Bfsp1 Filensin in Mus musculus [A2AMT1]

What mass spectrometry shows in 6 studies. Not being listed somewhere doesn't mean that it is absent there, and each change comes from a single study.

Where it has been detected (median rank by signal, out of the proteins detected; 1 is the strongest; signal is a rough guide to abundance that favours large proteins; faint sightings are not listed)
lens fiber cells [no. 24 of 2300 (1 study)]
lens [no. 34 of 3100 (2 studies, 15 to 53)]
cornea (Mus musculus with Homo sapiens) [no. 500 of 830 (1 study)]

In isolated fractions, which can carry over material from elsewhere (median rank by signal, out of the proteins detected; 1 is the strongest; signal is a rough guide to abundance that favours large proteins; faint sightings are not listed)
lens, membranes [no. 5 of 330 (1 study)]
lens, cytoskeleton [no. 10 of 200 (1 study)]

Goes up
postnatal day 1 vs embryonic day 15.5, wild type — whole lenses of postnatal day 1 C57BL/6J mice vs whole lenses of embryonic day 15.5 C57BL/6J mice — 2.4-fold (n=3)
postnatal day 30 vs postnatal day 1, wild type — whole lenses of postnatal day 30 C57BL/6J mice vs whole lenses of postnatal day 1 C57BL/6J mice — 1.7-fold (n=3)

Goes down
K6W-Ub transgenic vs wild type, at postnatal day 1 — whole lenses of postnatal day 1 C57BL/6J mice — 3.6-fold (n=3)
tirapazamine-resistant subline (kept in 5 µM tirapazamine) vs parental line — mouse MH22a hepatoma cells — 1.4-fold (n=3)